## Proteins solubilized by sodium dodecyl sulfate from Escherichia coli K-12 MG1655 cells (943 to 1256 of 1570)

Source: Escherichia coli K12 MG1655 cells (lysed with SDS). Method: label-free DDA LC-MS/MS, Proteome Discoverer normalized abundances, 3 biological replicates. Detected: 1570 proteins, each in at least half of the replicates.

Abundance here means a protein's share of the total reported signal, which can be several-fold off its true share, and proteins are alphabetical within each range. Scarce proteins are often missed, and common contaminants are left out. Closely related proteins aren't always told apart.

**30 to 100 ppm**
• amiC
• amn
• ansA
• argP
• cdh
• coaA
• coaBC
• cpoB
• dcuC
• dnaX
• dppA
• EIMP300_11080
• EIMP300_22270
• elaB
• exuR
• fadR
• fecB
• flgE
• folA
• folP
• ftnA
• galT
• gdhA
• ghrA
• glgB
• glgP
• glnG_1
• gloB
• gltI
• gpmB
• gstA
• gstB
• helD
• hemN
• hisG
• hscB
• insH6
• ldcA
• lolD
• lpxM
• mak
• malF_1
• malY
• mdoD
• mglA
• mipA
• mtfA
• murF
• murG
• nadC
• narP
• nuoA
• nupC
• otsA
• pdxY
• pheA
• pliG
• ppsR
• ptsP
• queD
• queE
• radA
• rbsK
• relA
• rfbC
• rhlE
• rluF
• rpoN
• rseB
• rseP
• rsmG
• rstA
• ruvA
• slt
• tdcA
• ubiD
• uvrB
• uvrD
• wecE
• yafC
• yaiL
• yajD
• ybcJ
• ybeD
• ybhA
• ybjQ
• ycbX
• ycbZ
• ycfH
• ydcL
• yfaY
• yfdH
• yffS
• yfgD
• yfgM_1
• yghJ
• ygiB
• yigB
• ykgG
• yniA
• ypfJ
• zapD
• znuA

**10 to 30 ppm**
• ahr
• alaA
• alsB
• ampC
• araF
• arcB
• aroD
• aroE
• artJ_2
• artP_2
• asnB
• atpB
• atpE
• avtA
• bfr
• borD
• btuE
• cheR
• cheZ
• chrR
• cirA
• cmoB
• cnoX
• cydC
• cytR
• dapE
• dapF_1
• dctA
• degS
• dgoR
• dhaL
• dkgB
• dsbG
• EIMP300_82400
• entB
• epd
• epmA
• epmB
• eptC
• fabY
• fdnH
• fdx
• FEK47_21640
• fetA
• flgG
• flgL
• fliD
• frdD
• frmB
• ftsJ_2
• ftsP
• ftsX
• fucI
• fucO
• fumC
• FWK02_23510
• gabD
• garL
• gcd
• gmhB
• gnsA
• gntR
• gppA_2
• GRW56_06105
• gsp_2
• hcxB
• hdeB
• hemG
• hemH
• hexR
• hisF
• hmp
• htpX
• hxpA
• hyaB
• hybD
• iadA
• ibpB
• ispB
• ispF
• kdsC_2
• lolC
• lolE
• lptF_2
• lptG_1
• lpxT
• lysC
• maa
• metJ
• metN
• mioC_1
• mltA
• modE
• mrcA
• mrcB
• mreC
• mscK
• msrA
• msrB
• murI
• murQ
• nagK
• nanR
• NCTC8500_01700
• NCTC8985_01532
• NCTC9702_04328
• nikD
• nikE
• nirD
• nrfA
• nsrR
• nudE
• nuoH
• oppC
• panZ
• pcm
• pdxI
• pldA
• pncB
• pncC
• pqiB
• prmA
• pstB
• ptrA
• ptsN
• purD
• purM_2
• purN
• queC
• rbsA
• rbsD
• rcsD
• rffG
• rlmB_2
• rlmH
• rlmM
• rnk
• rpiR_1
• rpoZ
• rsmD
• rsmE
• rsmI
• sbcB
• selA
• slp_2
• spoT
• sufC
• tamB
• tatE
• tdk
• tesA
• tesB_2
• thyA_1
• tmk
• treA
• trg
• trkA
• trmL
• trpA
• trpB
• truA
• tusE
• ubiH
• ubiT
• uvrC
• uxaB
• W1F3M1, Aspartate--ammonia ligase
• waaF
• wecC
• yaiW
• ybaY
• ybhB
• ybhG
• ybiN_1
• ycbJ
• yccF
• yccU
• ycdY
• ychN
• yciK
• ycjX
• ydjF
• ydjY
• yeaK
• yecA
• yecR
• yedO_1
• yeeR
• yegH_2
• yehZ
• yeiR
• yfcD
• yfcE
• yfiH
• ygaM
• yggL
• yggT
• yhaJ
• yheO
• yicH
• yigL
• yiiS
• yjcZ
• yjeE
• yjhU
• yjiM
• yjjU
• ykgE
• ynfE
• ynhG
• yqgE